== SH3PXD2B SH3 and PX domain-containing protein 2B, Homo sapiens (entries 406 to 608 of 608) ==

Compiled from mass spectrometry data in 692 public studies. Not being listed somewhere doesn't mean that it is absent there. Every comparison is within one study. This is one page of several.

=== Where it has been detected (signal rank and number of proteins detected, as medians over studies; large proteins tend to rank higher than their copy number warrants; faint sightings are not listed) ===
JHOC-5 cells  #4400 of 6900 (2 studies, 3100 to 5700)
lymphoma cell lines  #5100 of 9100 (1 study)
THP-1 cells  #4200 of 6200 (1 study)
SU.86.86 cells  #4800 of 7900 (1 study)
SW480 cells  #4600 of 7200 (4 studies, 1100 to 5200)
HepG2 cells  #4800 of 7800 (10 studies, middle half 4300 to 5000)
HT-29 cells  #5200 of 9100 (3 studies, 720 to 5900)
D283 Med cells  #5400 of 9600 (1 study)
colorectal cancer organoids  #4500 of 6400 (1 study)
SW1990 cells  #4700 of 7000 (1 study)
22Rv1 cells  #4700 of 7000 (2 studies, 4300 to 5100)
hTERT RPE-1 cells  #5000 of 7800 (2 studies, 4500 to 5400)
SW620 cells  #4800 of 7300 (2 studies, 4600 to 5100)
HEK293 Flp-In cells  #5200 of 8400 (1 study)
HT-1080 cells  #5300 of 8900 (1 study)
SNU-423 cells  #4600 of 6600 (1 study)
BE(2)-C cells  #4900 of 7400 (1 study)
gastric cancer cell lines  #4900 of 7500 (1 study)
MCF7 and T47D cells  #4900 of 7400 (1 study)
COR-L24 cells  #5300 of 8500 (1 study)
NCI-H1975 cells  #5100 of 7900 (1 study)
Flp-In T-REx 293 cells  #5500 of 8300 (1 study)
cultured cancer cells  #5600 of 8300 (1 study)
NALM-6 cells  #5500 of 8100 (1 study)
SK-MEL-28 cells  #6400 of 11000 (1 study)
Merkel cell carcinoma xenograft tumor (Homo sapiens with Mus musculus)  #6700 of 11000 (1 study)

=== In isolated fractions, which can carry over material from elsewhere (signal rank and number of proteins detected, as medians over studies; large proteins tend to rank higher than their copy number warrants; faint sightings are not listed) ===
fibroblasts, organelles (Homo sapiens with Murine respirovirus)  #790 of 6700 (1 study)
lung, extracellular vesicles  #420 of 1800 (1 study)
fibroblasts, organelles  #800 of 6700 (1 study)
iPSC-derived cardiac fibroblast matrix, decellularized extracellular matrix  #840 of 5700 (1 study)
iPSC-derived motor neurons, synaptosomes  #810 of 3300 (1 study)
engineered vascular tissue, ECM-enriched extract (guanidine)  #1300 of 7800 (1 study)
fibroblasts, cytosol (Homo sapiens with Murine respirovirus)  #1200 of 5900 (1 study)
fibroblasts, cytosol  #1200 of 6100 (1 study)
Huh7 cells, cytoplasm  #1200 of 5700 (1 study)
fibroblasts, nucleus  #1400 of 6600 (1 study)
fibroblasts, nucleus (Homo sapiens with Murine respirovirus)  #1500 of 6600 (1 study)
foreskin fibroblasts, cytoplasm  #1500 of 5900 (1 study)
engineered vascular tissue, soluble extract  #1800 of 8100 (1 study)
HBEC34-KT cells, culture medium  #1500 of 5000 (1 study)

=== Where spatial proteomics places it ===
nucleus (UniProt gives cytoplasm and cell projection)  U2OS cells, Flp-In 293 cells
microtubule cytoskeleton  HEK293 cells

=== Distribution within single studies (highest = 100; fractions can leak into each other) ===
thyroid cancer cells 100, pleura cancer cell lines 74, central nervous system cancer cell lines 57, skin cancer cell lines 48, down to haematopoietic and lymphoid cancer cell lines 12
HCC1187 cells 100, HCC1569 cells 61, BT-549 cells 57, HCC70 cells 50, down to LCC2 cells 26
MDA-MB-157 cells 100, SUM149PT cells 93, HCC1143 cells 71, BT-20 cells 41, down to T47D cells 22
HCC1599 cells 100, HCC2157 cells 49, MDA-MB-468 cells 37, BT-549 cells 36, down to SUM185PE cells 21
hepatic stellate cells 100, liver sinusoidal endothelial cells 62, Kupffer cells 7
induced pluripotent stem cells 100, HT-29 cells 15, RKO cells 12
KG-1 cells 100, OCI-AML5 cells 23, Mono-Mac-6 cells 16, THP-1 cells 10, down to KG-1a cells 2
G-361 cells 100, SK-MEL-3 cells 44, A375 cells 39, SK-MEL-1 cells 36, down to SH-4 cells 28
697 cells 100, CCRF-HSB-2 cells 59, TMD5 cells 56, ALL-PO cells 55, down to MN-60 cells 10
KYSE-270 cells 100, TT cells 41, COR-L24 cells 30, SU.86.86 cells 30
SK-N-AS cells 100, HEK293T cells 79, CAL-33 cells 29, Jurkat cells 26
HCT116 cells 100, U2OS cells 85, HEK293T cells 66, RPE1 cells 29
SNU-182 cells 100, HuH-6 cells 73, PH5CH hepatocytes 40, HLE cells 36, down to SNU-387 cells 2
LPS141 cells 100, SK-MEL-2 cells 75, NCI-H2030 cells 71, SK-MEL-147 cells 59, down to A431 cells 3
PANC-1 cells 100, MIA PaCa-2 cells 15, SW1990 cells 8, HPAC cells 1
SNU-182 cells 100, Huh-6 cells 74, PH5CH cells 40, HLE cells 36, down to SNU-387 cells 2
NCI-H1437 cells culture medium 100, NCI-H1975 cells culture medium 37, NCI-H23 cells culture medium 35
GIN28 cells 100, GIN8 cells 98, astrocytes 83, GIN31 cells 28
KURAMOCHI cells 100, A2780 cells 92, IGROV1 cells 63, CaOV3 cells 60, down to SK-OV-3 cells 27
MCF10A cells 100, BT-549 cells 89, MDA-MB-231 cells 2

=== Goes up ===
human A431 epidermoid carcinoma cells | gefitinib (48 h) vs untreated, both with BCL6 siRNA | 1.6× (n=3)
adrenal gland tissue from children | adrenocortical tumour vs normal adrenal tissue | 1.5× (n=32)
primary human brain astrocytes cultured from healthy cortical tissue | SARS-CoV-2 infection vs mock | 1.4× (n=3)
chromatin fraction of human BLaER1 cells | 24 h after induction vs uninduced, both DMSO vehicle | 3× (n=3)
human BT474 breast cancer cells | 20 µM E2 vs untreated | 1.5× (n=4)
human Calu-3 cells | SARS-CoV-2 infection (24 h) vs mock | 1.4× (n=3)
human clear cell renal cell carcinoma (ccRCC) cell line cells | STBD1 siRNA knockdown vs control siRNA | 1.7× (n=3)
normal human dermal fibroblasts cultured in vitro | conversion into adipocyte-like cells vs non-converted fibroblasts | 1.9× (n=6)
human neocortex-derived neuroepithelial stem cell cultures | 30 days of differentiation vs undifferentiated stem cells | 1.6× (n=3)
human neocortex-derived neuroepithelial stem cell cultures | 90 days of differentiation vs undifferentiated stem cells | 1.9× (n=3)
human neocortex-derived neuroepithelial stem cell cultures | 120 days of differentiation vs undifferentiated stem cells | 2× (n=2)
embryoid bodies differentiated from human hi12 iPSCs vs human hi12 induced pluripotent stem cells | embryoid bodies vs iPSCs | 1.4× (n=3)
patient-derived GNS166 glioma stem cells cultured as adherent neural stem cell cultures | 5 µM FRB44 vs untreated | 1.7× (n=4)
patient-derived GNS166 glioma stem cells cultured as adherent neural stem cell cultures | 5 µM FRB56 vs untreated | 1.8× (n=4)
human GSC456 glioblastoma stem cells | YRDC knockdown vs control knockdown, both in high threonine medium | 1.6× (n=4)
human HCCLM3 hepatocellular carcinoma cells | TGFB1 (10 ng/mL, 48 h) vs untreated | 1.5× (n=3)
human HCT116 colorectal cancer cells | CSC-enriched spheroids in serum-free 3D culture vs adherent parental cells in serum-containing medium | 1.8× (n=3)
human HEK293 cells | MRPS27 knockout vs wild type | 1.5× (n=4)
hepatic progenitor cells (day 9 of differentiation) derived from human embryonic stem cells | HNF4A DNA-binding domain deletion vs wild type, at day 9 | 1.5× (n=4)
human hiPSC-derived Ngn2-induced neurons vs human hiPSCs | Ngn2-induced neurons (18 days) vs hiPSCs | 2.1× (n=2)
H9 human embryonic stem cells differentiating into induced neurons by NGN2 induction | day 2 vs day 0 of neuronal differentiation | 1.3× (n=2)
H9 human embryonic stem cells differentiating into induced neurons by NGN2 induction | day 4 vs day 0 of neuronal differentiation | 1.5× (n=2)
H9 human embryonic stem cells differentiating into induced neurons by NGN2 induction | day 6 vs day 0 of neuronal differentiation | 1.8× (n=2)
H9 human embryonic stem cells differentiating into induced neurons by NGN2 induction | day 8 vs day 0 of neuronal differentiation | 1.7× (n=2); this study has 2 more such comparisons
human KOLF2.1J iPSCs differentiated into neurons in culture | day 10 of neuronal differentiation vs undifferentiated iPSCs | 1.5× (n=5)
human NGN3-inducible iPSC-derived neurons (NGN3m line) differentiated in culture | day 3 vs day 0 of doxycycline-induced NGN3 differentiation | 1.9× (n=3)
human Ff-I01 iPSCs differentiated into hepatocyte-like cells in 2D culture | day 4 of differentiation vs day 0 iPSCs | 1.6× (n=2)
human jejunal enteroids derived from adult stem cells | basal-out suspension culture vs Matrigel culture, both in differentiation medium for 6 days | 2.8× (n=4)
kidney organoids differentiated from human induced pluripotent stem cells | day 34 vs day 22 of differentiation | 2.1× (n=3)
liver tissue from patients with hepatocellular carcinoma | hepatocellular carcinoma tumor vs adjacent non-tumor tissue | 2.5× (n=124)
human LUHMES cells differentiated towards neurons in culture | day 15 of differentiation vs day 0, wild type | 3.2× (n=3)
lung tissue of non-small cell lung cancer patients | lung tumor vs normal tumor-adjacent tissue | 1.9× (n=25)
human MCF10A cells | TGF-β1 (10 days) vs untreated | 1.7× (n=2)
human MDA-MB-231 breast cancer cells | palbociclib (7 days) vs DMSO, in serum-containing medium | 1.7× (n=2)
human MDA-MB-231 breast cancer cells | palbociclib (7 days) vs DMSO, serum-free medium for the last 24 h | 1.5× (n=3)
monocyte-derived myeloid cells from healthy human blood donors | CAF-induced MDSC vs immature dendritic cells | 3.1× (n=3)
conditioned medium of immortalized Duchenne muscular dystrophy human myotubes | SETDB1 knockdown vs control siRNA, both with TGFb1 | quantified only in siSETDB1 + TGFb (n=3)
human OCI-Ly18 diffuse large B cell lymphoma cells | EZH2 inhibitor vs DMSO | 1.6× (n=4)
human OCI-Ly18 diffuse large B cell lymphoma cells | DOT1L inhibitor plus EZH2 inhibitor vs DMSO | 1.8× (n=4)
human OCI-Ly8 diffuse large B cell lymphoma cells | DOT1L inhibitor plus EZH2 inhibitor vs DMSO | quantified only in Combination (n=4)
human RD-ES Ewing sarcoma cells with doxycycline-inducible EWSR1-FLI1 shRNA | doxycycline-induced EWSR1-FLI1 knockdown vs untreated | 1.5× (n=3)
human ReNcell neural stem cells differentiated into neurons | day 8 vs day 0 of neuronal induction, 2D culture | 1.5× (n=2)
human ReNcell neural stem cells differentiated into neurons | day 18 vs day 0 of neuronal induction, 2D culture | 1.6× (n=2)
human SU-DHL-6 diffuse large B cell lymphoma cells | DOT1L inhibitor plus EZH2 inhibitor vs DMSO | 1.5× (n=4)
post-mortem middle temporal lobe grey matter from human donors | early-onset Alzheimer's disease vs age-matched cognitively unimpaired younger controls | 1.5× (n=11)
PMA-differentiated human THP-1 macrophages vs human THP-1 cells | PMA-differentiated M0 macrophages vs undifferentiated THP-1 monocytes | 2× (n=3)
human U1 promonocytic cells latently infected with HIV-1 | DON vs untreated | 1.3× (n=3)
human U1 promonocytic cells latently infected with HIV-1 | DON plus prostratin vs untreated | 1.5× (n=3)

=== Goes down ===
human 22Rv1 prostate cancer cells vs human RWPE-1 benign prostate epithelial cells | 22Rv1 prostate cancer cells vs benign RWPE-1 cells, both in MEM | 2.4× (n=3)
BRAF-inhibitor-resistant human A375R melanoma cells selected with PLX4032 vs human A375 melanoma cells | BRAF-inhibitor-resistant A375R vs parental A375, both DMSO-treated | 1.6× (n=4)
human A549 lung adenocarcinoma cells | dexamethasone (1 µM, 48 h) vs untreated | 3.1× (n=4)
cortical neurons differentiated from human induced pluripotent stem cells vs neural progenitor cells differentiated from human induced pluripotent stem cells | neurons vs neural progenitor cells | 4.2× (n=6)
10-week cortical organoids differentiated from human induced pluripotent stem cells vs human induced pluripotent stem cells (UCLiOO017-A-1 line) | cortical organoids (IDMA medium) vs undifferentiated iPSCs | 1.9× (n=3)
10-week cortical organoids differentiated from human induced pluripotent stem cells vs human induced pluripotent stem cells (UCLiOO017-A-1 line) | cortical organoids (BrainPhys medium) vs undifferentiated iPSCs | 1.9× (n=3)
cultured human cells | FBL knockdown vs scrambled control, 96 h | 1.7× (n=3)
human neural stem cells differentiated in culture for 14 days vs human neural stem cells in culture | 14 days of differentiation (PBS) vs undifferentiated | 1.8× (n=3)
adipocytes differentiated in culture from stromal vascular fraction cells of human subcutaneous adipose tissue | rosiglitazone vs solvent control | 1.7× (n=7)
human HEK293T cells | cPDS vs untreated | 1.6× (n=5)
human HEK293T cells | cysteine-free medium vs complete medium (24 h) | 1.7× (n=4)
human HEK293T cells | MG132 vs DMSO in complete medium | 1.6× (n=4)
human HEK293T cells | MG132 vs DMSO in cysteine-free medium | 1.7× (n=4)
human induced pluripotent stem cells undergoing hepatogenic differentiation | day 12 of hepatogenic differentiation vs day 0 undifferentiated | 3× (n=4)
human HMC3 microglial cells | narciclasine (24 h) vs DMSO | 1.7× (n=3)
proliferative early-passage human IMR90 lung fibroblasts | Inflachromene (5 days) vs untreated | 1.7× (n=3)
small extracellular vesicles from the supernatant of human iPSC-derived astrocytes | JC polyomavirus infection (day 21) vs mock infection | 1.7× (n=4)
human iPSC-derived cardiomyocytes | day 60 vs day 5 of maturation, cTnC D65A mutant | 4.8× (n=3)
human Ff-I01 iPSCs differentiated into hepatocyte-like cells in 2D culture | day 11 of differentiation vs day 0 iPSCs | 1.5× (n=3)
human Ff-I01 iPSCs differentiated into hepatocyte-like cells in 2D culture | day 13 of differentiation vs day 0 iPSCs | 1.9× (n=3)
human Ff-I01 iPSCs differentiated into hepatocyte-like cells in 2D culture | day 17 of differentiation vs day 0 iPSCs | 3.5× (n=2)
human Ff-I01 iPSCs differentiated into hepatocyte-like cells in 2D culture | day 21 of differentiation vs day 0 iPSCs | 1.6× (n=3)
human K029A melanoma cells | chronic BRAF-inhibitor resistant vs parental, both DMSO-treated | 1.3× (n=3)
immortalized human KM155C25 skeletal muscle satellite cells | differentiation day 2 (48 h) vs proliferating myoblasts (day -1) | 1.4× (n=3)
immortalized human KM155C25 skeletal muscle satellite cells | differentiation day 3 (72 h) vs proliferating myoblasts (day -1) | 1.4× (n=3)
immortalized human KM155C25 skeletal muscle satellite cells | differentiation day 4 (96 h) vs proliferating myoblasts (day -1) | 1.3× (n=3)
fresh-frozen tumour tissue from patients with liver or bile duct cancers | hepatocellular carcinoma vs intrahepatic cholangiocarcinoma on normal liver | 22× (n=6)
human MCF7 breast cancer cells | tamoxifen-resistant (TAMR) vs parental, both serum-starved and unstimulated | 2.3× (n=3)
human MCF7 breast cancer cells | tamoxifen-resistant (TAMR) cells with 4-hydroxytamoxifen vs parental cells in normal medium | 2.1× (n=3)
human MDA-MB-231 breast cancer cells vs human MCF-10A breast epithelial cells | MDA-MB-231 triple-negative breast cancer cells vs non-tumorigenic MCF-10A cells | 49× (n=9)
human MHH-ES-1 Ewing sarcoma cells with doxycycline-inducible EWSR1-FLI1 shRNA | doxycycline-induced EWSR1-FLI1 knockdown vs untreated | 2× (n=3)
human OE33 oesophageal adenocarcinoma cells | radioresistant OE33R vs parental radiosensitive OE33P | 2× (n=4)
pancreatic cells differentiated in vitro from human embryonic stem cell line HUES8 | day 59 duct-like organoids vs day 13 pancreatic progenitors | 2.1× (n=3)
in vitro differentiated human SGBS adipocytes | rosiglitazone vs DMSO (4 days) | 2× (n=4)
in vitro differentiated human SGBS adipocytes | 10 µM AKR1C1 inhibitor vs DMSO (4 days) | 1.5× (n=4)
in vitro differentiated human SGBS adipocytes | 10 µM TBBPS vs DMSO (4 days) | 2.2× (n=4)
in vitro differentiated human SGBS adipocytes | 10 µM TCBPS vs DMSO (4 days) | 1.8× (n=4); this study has 3 more such comparisons
PMA-differentiated human THP-1 macrophages | MVA infection (12 h) vs mock-infected (12 h) | 1.4× (n=2)
PMA-differentiated human THP-1 macrophages | MVA infection with cytosine arabinoside (12 h) vs mock-infected (12 h) | 1.3× (n=2)

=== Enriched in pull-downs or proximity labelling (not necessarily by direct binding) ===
anti-TMEM160 co-immunoprecipitation from human A549 lung adenocarcinoma cells | anti-TMEM160 co-IP vs no-antibody control | 5.4× (n=3)
streptavidin pull-downs of biotinylated proteins from fixed human cultured cells | 45S rRNA FISH+ labeling vs control | 3.1× (n=3)
co-immunoprecipitates from human foreskin fibroblasts (HFF) | anti-PP1 pull-down vs control IgG, mock-infected, 4 h | quantified only in PP1 mock 4 h (n=3)
co-immunoprecipitates from human foreskin fibroblasts (HFF) | anti-PP1 pull-down vs control IgG, mock-infected, 96 h | quantified only in PP1 mock 96 h (n=3)
anti-ubiquitin-pS65 and control IgG immunoprecipitates from frontal cortex of Alzheimer's disease patients | anti-pS65-Ub IP vs IgG isotype control IP | quantified only in pS65-Ub IP (n=5)
biotinylated DNA pull-downs from nuclear extracts of human glioblastoma stem cells | IQGAP3 promoter region 2 DNA pull-down vs control pull-down | 5.7× (n=2)
streptavidin pull-downs of biotinylated proteins from human HAP1 cells | TurboID-PARP7 pull-down vs parental cells without TurboID | 6.7× (n=3)
streptavidin-bead pull-downs from human HEK293T cell lysate | nucleosome pull-down vs empty beads | 27× (n=3)
streptavidin-bead pull-downs from human HEK293T cell lysate | chromatosome (unmodified H1.2) pull-down vs empty beads | 15× (n=3)
Af1521 macrodomain pull-downs from human HEK293T cells expressing YFP-PARP14 vs empty control-bead pull-downs from human HEK293T cells expressing YFP-PARP14 | Af1521 beads vs empty beads, with wild-type PARP14 expressed | quantified only in WT Af1521 (n=5, technical repeats)
BioID2 streptavidin pull-downs from human HEK293T cells | BioID2-LRRK2 pull-down vs BioID2 tag alone | 3.1× (n=9)
anti-HA pull-downs from FBXO31-knockout human HEK293T cells expressing HA-FBXO31(ΔF-box, D334N) vs FBXO31-knockout human HEK293T cells without HA-tagged bait, anti-HA pull-downs | HA-FBXO31(ΔF-box, D334N) pull-down vs no-bait control, untreated cells | quantified only in D334N IP (n=3)
anti-HA pull-downs from human SH-SY5Y neuroblastoma cell lysates | HA-Ub-PA probe pull-down vs no-probe control | 2.2× (n=2)
streptavidin pull-downs of biotin-phenol-labeled proteins from human UW228 medulloblastoma cells expressing FRS2 fusions | FRS2-APEX2 pull-down vs FRS2-mNeonGreen no-APEX control, in serum-free medium | 2.5× (n=3)

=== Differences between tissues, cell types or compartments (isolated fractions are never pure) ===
Homo sapiens | embryonal carcinoma cells vs foreskin fibroblasts | 1.9× lower (n=3)
archival FFPE triple-negative breast cancer tissue, laser-microdissected cellular neighborhoods | immune-enriched vs tumor-enriched cellular neighborhood | 2× lower (n=4)
Homo sapiens | embryonic stem cells vs foreskin fibroblasts | 1.6× lower (n=3)
laser-microdissected epithelial cells from human fallopian tube lesions and high-grade serous carcinoma | FOXJ1-positive vs FOXJ1-negative epithelium | 2× lower (n=25)
Homo sapiens | foreskin fibroblasts vs H9 embryonic stem cells | 1.3× lower (n=3)
Homo sapiens | foreskin fibroblasts vs HS980 embryonic stem cells | 1.3× lower (n=3)
Homo sapiens foreskin fibroblasts | nuclear vs cytoplasmic fraction, mock-infected | 2.1× lower (n=3)
Homo sapiens | immortalized HCMEC/D3 cells vs primary HBMVEC | 1.8× lower (n=3)
Homo sapiens | HCT116 vs HCT15 cells, both with BSA vehicle | 1.8× higher (n=6)
human HEK293T cells expressing cleavable epitope-tagged SEC61b | microsomes vs cell lysate | 1.6× lower (n=3)
Homo sapiens | hepatic stellate cells vs hepatocytes | quantified only in Stellate cells (n=3)
Homo sapiens | HepG2 cells vs PH5CH hepatocytes | 2.7× lower (n=3)
Homo sapiens | HT-29 cells vs iPSCs | 6.4× lower (n=3)
Homo sapiens iPSC-derived cortical neurons | neurites vs somata, wild-type ZNF804A | 1.8× higher (n=5)
Homo sapiens | KURAMOCHI vs OVSAHO cells | 2.9× higher (n=6)
Homo sapiens | KURAMOCHI vs NIHOVCAR3 cells | 1.7× higher (n=6)
Homo sapiens | KURAMOCHI vs CAOV3 cells | 1.5× higher (n=6)
sorted cells of the IDH1-mutant astrocytoma-derived line LGG275 after growth factor withdrawal | CD44-negative GLAST-negative oligodendrocyte-like cells vs CD44-positive GLAST-positive astrocyte-like cells | 1.5× lower (n=3)
Homo sapiens | hSYN1::dTomato+ neurons vs SOX2::EGFP+ progenitors at day 60 | 1.3× lower (n=3)
Homo sapiens | hSYN1::dTomato+ neurons vs SOX2::EGFP+ progenitors at day 90 | 1.5× lower (n=3)
Homo sapiens | stroma vs tumor epithelium | 3.8× higher (n=15)
Homo sapiens | RKO cells vs iPSCs | 8.5× lower (n=3)

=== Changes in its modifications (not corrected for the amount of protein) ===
K139 acetylation (A1X283): human HAP1 cells | MS-275 (3 µM, 24 h) vs untreated | 1.3× lower (n=3)
K139 acetylation (A1X283): human HAP1 cells | catalytically inactive HDAC3 transgene vs wild type | 2.3× lower (n=3)
S142 phosphorylation (A1X283): human ML-1 cells | 10% serum (10 min) vs untreated | 4.3× lower (n=4)
S291 phosphorylation (A1X283): human OVCAR5 ovarian cancer cells | cisplatin for 24 h vs untreated, V5-CT45 cells | 2.2× lower (n=4)
S291 phosphorylation (A1X283): human T24 bladder cancer cells | hypoxia and glucose deprivation vs normoxia and glucose-replete | 1.9× lower (n=3)
S491 phosphorylation (A1X283): differentiated human SGBS adipocytes at day 12 | 2 µM rosiglitazone vs solvent control | 2.9× lower (n=4)
S491 phosphorylation (A1X283): differentiated human SGBS adipocytes at day 12 vs human SGBS preadipocytes | differentiated adipocytes (solvent) vs preadipocytes | 5.5× higher (n=4)
S499 phosphorylation (A1X283): differentiated human SGBS adipocytes at day 12 | 2 µM rosiglitazone vs solvent control | quantified only in rosiglitazone (n=4)
S499 phosphorylation (A1X283): human pluripotent stem cells differentiating into cerebral organoids | 4 days vs 0 min of differentiation | 1.9× higher (n=4)
S499 phosphorylation (A1X283): human pluripotent stem cells differentiating into cerebral organoids | 8 days vs 0 min of differentiation | 1.8× higher (n=4)
S528 phosphorylation (A1X283): differentiated human SGBS adipocytes at day 12 vs human SGBS preadipocytes | differentiated adipocytes (solvent) vs preadipocytes | 1.8× lower (n=4)
S675 phosphorylation (A1X283): human OVCAR-8 ovarian cancer cells | brigatinib (2.5 µM, 1 h) vs untreated | 4.7× lower (n=3)
S675 phosphorylation (A1X283): human OVCAR-8 ovarian cancer cells | brigatinib (2.5 µM, 24 h) vs untreated | 4.9× lower (n=3)
S675 phosphorylation (A1X283): differentiated human SGBS adipocytes at day 12 | 2 µM rosiglitazone vs solvent control | 1.8× lower (n=4)
S675 phosphorylation (A1X283): differentiated human SGBS adipocytes at day 12 vs human SGBS preadipocytes | differentiated adipocytes (solvent) vs preadipocytes | quantified only in solvent (n=4)
S770 phosphorylation (A1X283): human 5637 bladder cancer cells | hypoxia and glucose deprivation vs normoxia and glucose-replete | quantified only in 5637 normoxia (n=3)
S770 phosphorylation (A1X283): human cardiac myocytes (HCM) in culture | 10% serum (10 min) vs untreated | 2.8× lower (n=4)
S85 phosphorylation (A1X283): human PANC-1 pancreatic carcinoma cells | vvDD-IL2 vaccinia virus infection vs mock | 1.3× lower (n=4)